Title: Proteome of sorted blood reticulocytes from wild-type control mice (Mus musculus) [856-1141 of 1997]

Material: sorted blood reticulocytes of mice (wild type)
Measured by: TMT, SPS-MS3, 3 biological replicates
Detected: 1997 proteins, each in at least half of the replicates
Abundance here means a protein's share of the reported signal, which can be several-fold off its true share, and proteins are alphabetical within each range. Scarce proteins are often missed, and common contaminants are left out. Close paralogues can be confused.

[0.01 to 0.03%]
4930544G11Rik (RIKEN cDNA 4930544G11 gene)
Aak1 (AP2-associated protein kinase 1)
Acss2 (Propionate--CoA ligase)
Ada (Adenosine deaminase)
Afg2a (ATPase family gene 2 protein homolog A)
Agfg2 (Arf-GAP domain and FG repeat-containing protein 2)
Alpk1 (Alpha-protein kinase 1)
Ampd2 (AMP deaminase 2)
Ankrd13a (Ankyrin repeat domain-containing protein 13A)
Anp32b (Acidic leucine-rich nuclear phosphoprotein 32 family member B)
Anxa11 (Annexin A11)
Anxa7 (Annexin)
Ap1g1 (AP-1 complex subunit gamma-1)
Ap1m1 (AP-1 complex subunit mu-1)
Ap2s1 (AP-2 complex subunit sigma)
Aprt (Adenine phosphoribosyltransferase)
Arcn1 (Coatomer subunit delta)
Arfgef1 (Brefeldin A-inhibited guanine nucleotide-exchange protein 1)
Arhgdia (Rho GDP-dissociation inhibitor 1)
Arhgdib (Rho GDP-dissociation inhibitor 2)
Arpc3 (Actin-related protein 2/3 complex subunit 3)
Arpc4 (Actin-related protein 2/3 complex subunit 4)
Arpc5 (Actin-related protein 2/3 complex subunit 5)
Asrgl1 (Isoaspartyl peptidase/L-asparaginase)
Atg7 (Ubiquitin-like modifier-activating enzyme ATG7)
Atp2b2 (Calcium-transporting ATPase)
Atp5me (ATP synthase F(0) complex subunit e, mitochondrial)
Atp5mg (ATP synthase F(0) complex subunit g, mitochondrial)
Atp6v1b2 (V-type proton ATPase subunit B, brain isoform)
Atp6v1f (V-type proton ATPase subunit F)
Bcl2l1 (Bcl-2-like protein 1)
Bicd2 (Protein bicaudal D homolog 2)
Brox (BRO1 domain-containing protein BROX)
Calcoco1 (Calcium-binding and coiled-coil domain-containing protein 1)
Capn5 (Calpain-5)
Capza1 (F-actin-capping protein subunit alpha)
Cd47 (Integrin-associated protein)
Cdk1 (Cyclin-dependent kinase 1)
Cdk2 (Cyclin-dependent kinase 2)
Cdkn2c (Cyclin-dependent kinase 4 inhibitor C)
Chmp1b2 (Charged multivesicular body protein 1B2)
Cisd1 (CDGSH iron-sulfur domain-containing protein 1)
Clint1 (Clathrin interactor 1)
Copa (Coatomer subunit alpha)
Copb1 (Coatomer subunit beta)
Cops2 (COP9 signalosome complex subunit 2)
Coro1c (Coronin-1C)
Cox4i1 (Cytochrome c oxidase subunit 4 isoform 1, mitochondrial)
Crlf3 (Cytokine receptor-like factor 3)
Csnk1a1 (Casein kinase I isoform alpha)
Csnk2a2 (Casein kinase II subunit alpha')
Csnk2b (Casein kinase II subunit beta)
Cstb (Cystatin-B)
Ctse (Cathepsin E)
Cul2 (Cullin-2)
Cyb5a (Cytochrome b5)
Cycs (Cytochrome c, somatic)
Dbnl (Drebrin-like protein)
Ddx19a (ATP-dependent RNA helicase DDX19A)
Ddx6 (Probable ATP-dependent RNA helicase DDX6)
Decr1 (2,4-dienoyl-CoA reductase [(3E)-enoyl-CoA-producing], mitochondrial)
Denr (Density-regulated protein)
Dhfr (Dihydrofolate reductase)
Dnaja1 (DnaJ homolog subfamily A member 1)
Dnajb2 (DnaJ homolog subfamily B member 2)
Dnajc8 (DnaJ homolog subfamily C member 8)
Dnph1 (5-hydroxymethyl-dUMP N-hydrolase)
Dok1 (Docking protein 1)
Dstn (Destrin)
Dynll2 (Dynein light chain 2, cytoplasmic)
Edc4 (Enhancer of mRNA-decapping protein 4)
Edf1 (Endothelial differentiation-related factor 1)
Eefsec (Selenocysteine-specific elongation factor)
Efl1 (Elongation factor-like GTPase 1)
Ehbp1l1 (EH domain-binding protein 1-like protein 1)
Eif1ax (Eukaryotic translation initiation factor 1A, X-chromosomal)
Eif2ak2 (Interferon-induced, double-stranded RNA-activated protein kinase)
Eif2b3 (Eukaryotic translation initiation factor 2B, subunit 3)
Eif2d (Eukaryotic translation initiation factor 2D)
Eif6 (Eukaryotic translation initiation factor 6)
Eno2 (Gamma-enolase)
Erp44 (Endoplasmic reticulum resident protein 44)
Esyt1 (Extended synaptotagmin-1)
Esyt2 (Extended synaptotagmin-2)
Exoc1 (Exocyst complex component 1)
Exoc2 (Exocyst complex component 2)
Exoc5 (Exocyst complex component 5)
Exoc8 (Exocyst complex component 8)
Fau (Ubiquitin-like FUBI-ribosomal protein eS30 fusion protein)
Fis1 (Mitochondrial fission 1 protein)
Fkbp3 (Peptidyl-prolyl cis-trans isomerase FKBP3)
Focad (Focadhesin)
Fryl (FRY-like transcription coactivator)
Gabarapl2 (Gamma-aminobutyric acid receptor-associated protein-like 2)
Galk1 (Galactokinase)
Gemin5 (Gem-associated protein 5)
Get3 (ATPase GET3)
Glrx3 (Glutaredoxin-3)
Gltp (Glycolipid transfer protein)
Gna13 (Guanine nucleotide-binding protein subunit alpha-13)
Got1 (Aspartate aminotransferase, cytoplasmic)
Gps1 (COP9 signalosome complex subunit 1)
Gstt2 (Glutathione S-transferase theta-2)
Gypc (Glycophorin-C)
H2-D1 (H-2 class I histocompatibility antigen, D-K alpha chain)
Hbq1b (Globin d1)
Hectd1 (HECT-type E3 ubiquitin transferase)
Herc4 (Probable E3 ubiquitin-protein ligase HERC4)
Hnrnpab (Heterogeneous nuclear ribonucleoprotein A/B)
Hnrnpf (Heterogeneous nuclear ribonucleoprotein F)
Hnrnpr (Heterogeneous nuclear ribonucleoprotein R)
Hsd17b10 (17beta-hydroxysteroid dehydrogenase type 10/short chain L-3-hydroxyacyl-CoA dehydrogenase)
Htt (Huntingtin)
Ifrd2 (Interferon-related developmental regulator 2)
Ighg2c (Immunoglobulin heavy constant gamma 2C)
Impdh1 (Inosine-5'-monophosphate dehydrogenase)
Inpp5b (Type II inositol 1,4,5-trisphosphate 5-phosphatase)
Ipo11 (Importin-11)
Isca2 (Iron-sulfur cluster assembly 2 homolog, mitochondrial)
Isyna1 (Inositol-3-phosphate synthase 1)
Kcmf1 (E3 ubiquitin-protein ligase KCMF1)
Kif15 (Kinesin-like protein KIF15)
Kif5a (Kinesin heavy chain isoform 5A)
Kras (GTPase KRas)
Lancl2 (LanC-like protein 2)
Lman1 (Protein ERGIC-53)
Lrrc40 (Leucine-rich repeat-containing protein 40)
Lypla2 (Acyl-protein thioesterase 2)
Mapre3 (Microtubule-associated protein RP/EB family member 3)
Mat2b (Methionine adenosyltransferase 2 subunit beta)
Mbnl1 (Muscleblind-like protein 1)
Memo1 (Protein MEMO1)
Mgll (Monoglyceride lipase)
Mthfd2 (Bifunctional methylenetetrahydrofolate dehydrogenase/cyclohydrolase, mitochondrial)
Myg1 (MYG1 exonuclease)
Myh14 (Myosin-14)
Naa10 (N-alpha-acetyltransferase 10)
Naa35 (N-alpha-acetyltransferase 35, NatC auxiliary subunit)
Naca (Nascent polypeptide-associated complex subunit alpha, muscle-specific form)
Nae1 (NEDD8-activating enzyme E1 regulatory subunit)
Nanp (N-acylneuraminate-9-phosphatase)
Naxd (ATP-dependent (S)-NAD(P)H-hydrate dehydratase)
Ncoa7 (Nuclear receptor coactivator 7)
Ndufa8 (NADH dehydrogenase [ubiquinone] 1 alpha subcomplex subunit 8)
Ndufa9 (NADH dehydrogenase [ubiquinone] 1 alpha subcomplex subunit 9, mitochondrial)
Ndufb3 (NADH dehydrogenase [ubiquinone] 1 beta subcomplex subunit 3)
Ndufs1 (NADH-ubiquinone oxidoreductase 75 kDa subunit, mitochondrial)
Ndufs3 (NADH dehydrogenase [ubiquinone] iron-sulfur protein 3, mitochondrial)
Ndufs6 (NADH dehydrogenase [ubiquinone] iron-sulfur protein 6, mitochondrial)
Ndufs7 (NADH dehydrogenase [ubiquinone] iron-sulfur protein 7, mitochondrial)
Ndufs8 (NADH dehydrogenase [ubiquinone] iron-sulfur protein 8, mitochondrial)
Ndufv1 (NADH dehydrogenase [ubiquinone] flavoprotein 1, mitochondrial)
Ndufv2 (NADH dehydrogenase [ubiquinone] flavoprotein 2, mitochondrial)
Nif3l1 (NIF3-like protein 1)
Nme3 (Nucleoside diphosphate kinase 3)
Nudt5 (ADP-sugar pyrophosphatase)
Ogfr (Opioid growth factor receptor)
Otub2 (Ubiquitinyl hydrolase 1)
Otud5 (Deubiquitinating enzyme A)
Oxsr1 (Serine/threonine-protein kinase OSR1)
Pak2 (Serine/threonine-protein kinase PAK 2)
Pak3 (Serine/threonine-protein kinase PAK 3)
Parvb (Beta-parvin)
Pask (PAS domain-containing serine/threonine-protein kinase)
Pcx (Pyruvate carboxylase)
Pdcd10 (Programmed cell death protein 10)
Pdcd5 (Programmed cell death protein 5)
Pdha1 (Pyruvate dehydrogenase E1 component subunit alpha, somatic form, mitochondrial)
Pdhb (Pyruvate dehydrogenase E1 component subunit beta, mitochondrial)
Pdlim1 (PDZ and LIM domain protein 1)
Pelo (Protein pelota homolog)
Pfdn5 (Prefoldin subunit 5)
Pfdn6 (Prefoldin subunit 6)
Pgm2l1 (Glucose 1,6-bisphosphate synthase)
Phpt1 (14 kDa phosphohistidine phosphatase)
Pikfyve (1-phosphatidylinositol 3-phosphate 5-kinase)
Pir (Pirin)
Pithd1 (PITH domain-containing protein 1)
Pkhd1l1 (Fibrocystin-L)
Pla2g4c (Cytosolic phospholipase A2 gamma)
Plcl2 (Inactive phospholipase C-like protein 2)
Plec (Plectin)
Ppib (Peptidyl-prolyl cis-trans isomerase B)
Ppm1a (Protein phosphatase 1A)
Ppp2cb (Serine/threonine-protein phosphatase 2A catalytic subunit beta isoform)
Ppp2r5b (Serine/threonine-protein phosphatase 2A 56 kDa regulatory subunit beta isoform)
Prdx4 (Peroxiredoxin-4)
Prkacb (cAMP-dependent protein kinase catalytic subunit beta)
Prorsd1 (Prolyl-tRNA synthetase associated domain-containing protein 1)
Prrc2a (Protein PRRC2A)
Psmb2 (Proteasome subunit beta type-2)
Psmb3 (Proteasome subunit beta type-3)
Psmb6 (Proteasome subunit beta type-6)
Psph (Phosphoserine phosphatase)
Ptbp3 (Polypyrimidine tract-binding protein 3)
Ptges3 (Prostaglandin E synthase 3)
Ptpn11 (Tyrosine-protein phosphatase non-receptor type 11)
Pwp1 (Periodic tryptophan protein 1 homolog)
Rab18 (Ras-related protein Rab-18)
Rab5b (Ras-related protein Rab-5B)
Rap1a (Ras-related protein Rap-1A)
Rbbp7 (Histone-binding protein RBBP7)
Rbm38 (RNA-binding protein 38)
Rfesd (Rieske domain-containing protein)
Rhoa (Transforming protein RhoA)
Rhog (Rho-related GTP-binding protein RhoG)
Rnpep (Aminopeptidase B)
Rock2 (Rho-associated protein kinase 2)
Rpia (Ribose-5-phosphate isomerase)
Rplp1 (Large ribosomal subunit protein P1)
Rps21 (Small ribosomal subunit protein eS21)
Rps27l (40S ribosomal protein S27)
Rsu1 (Ras suppressor protein 1)
Rtn4 (Reticulon-4)
S100a13 (Protein S100-A13)
Samm50 (Sorting and assembly machinery component 50 homolog)
Sbds (Ribosome maturation protein SBDS)
Sec31a (Protein transport protein Sec31A)
Septin7 (Septin)
Serinc1 (Serine incorporator 1)
Serpinb6a (Serine (or cysteine) peptidase inhibitor, clade B, member 6a)
Sgta (Small glutamine-rich tetratricopeptide repeat-containing protein alpha)
Sh3glb1 (Endophilin-B1)
Sh3glb2 (Endophilin-B2)
Sirt2 (NAD-dependent protein deacetylase sirtuin-2)
Skic3 (Superkiller complex protein 3)
Slc14a1 (Urea transporter 1)
Slc25a24 (Mitochondrial adenyl nucleotide antiporter SLC25A24)
Slc7a5 (Large neutral amino acids transporter small subunit 1)
Slk (STE20-like serine/threonine-protein kinase)
Snap29 (Synaptosomal-associated protein 29)
Snx12 (Sorting nexin-12)
Snx15 (Sorting nexin-15)
Snx2 (Sorting nexin-2)
Snx27 (Sorting nexin-27)
Sptan1 (Spectrin alpha chain, non-erythrocytic 1)
Srp14 (Signal recognition particle 14 kDa protein)
Stam (Signal transducing adapter molecule 1)
Stat5a (Signal transducer and activator of transcription 5A)
Stk24 (Serine/threonine-protein kinase 24)
Stmn2 (Stathmin-2)
Stoml2 (Stomatin-like protein 2, mitochondrial)
Strap (Serine-threonine kinase receptor-associated protein)
Stxbp2 (Syntaxin-binding protein 2)
Suclg2 (Succinate--CoA ligase [GDP-forming] subunit beta, mitochondrial)
Sugt1 (Protein SGT1 homolog)
Synj1 (Phosphoinositide 5-phosphatase)
Tbc1d8b (TBC1 domain family member 8B)
Tfg (TFG protein)
Tkfc (Triokinase/FMN cyclase)
Tmed10 (Transmembrane emp24 domain-containing protein 10)
Tnpo3 (Transportin-3)
Tomm40 (Mitochondrial import receptor subunit TOM40 homolog)
Tpcn1 (Two pore calcium channel protein 1)
Trim10 (Tripartite motif-containing protein 10)
Trnt1 (CCA tRNA nucleotidyltransferase 1, mitochondrial)
Tubb6 (Tubulin beta-6 chain)
Txnrd2 (Thioredoxin-disulfide reductase)
Uba6 (Ubiquitin-like modifier-activating enzyme 6)
Ube2k (Ubiquitin-conjugating enzyme E2 K)
Ube2l3 (Ubiquitin-conjugating enzyme E2 L3)
Ube2v2 (Ubiquitin-conjugating enzyme E2 variant 2)
Ubl4a (Ubiquitin-like protein 4A)
Ublcp1 (Ubiquitin-like domain-containing CTD phosphatase 1)
Ubqln2 (Ubiquilin-2)
Ubr1 (E3 ubiquitin-protein ligase UBR1)
Ubxn1 (UBX domain-containing protein 1)
Uchl3 (Ubiquitin carboxyl-terminal hydrolase isozyme L3)
Ufd1 (Ubiquitin recognition factor in ER-associated degradation protein 1)
Upf1 (Regulator of nonsense transcripts 1)
Uqcrfs1 (Cytochrome b-c1 complex subunit Rieske, mitochondrial)
Vapa (Vesicle-associated membrane protein-associated protein A)
Vps29 (Vacuolar protein sorting-associated protein 29)
Vps35 (Vacuolar protein sorting-associated protein 35)
Vps4a (Vacuolar protein sorting-associated protein 4A)
Vta1 (Vacuolar protein sorting-associated protein VTA1 homolog)
Vwa5a (von Willebrand factor A domain-containing protein 5A)
Wbp2 (WW domain-binding protein 2)
Wdr1 (WD repeat-containing protein 1)
Wdr12 (Ribosome biogenesis protein WDR12)
Wdr44 (WD repeat-containing protein 44)
Wipi2 (WD repeat domain phosphoinositide-interacting protein 2)
Xpo4 (Exportin-4)
Xrn1 (5'-3' exoribonuclease 1)
Zc3h15 (Zinc finger CCCH domain-containing protein 15)
Znfx1 (NFX1-type zinc finger-containing protein 1)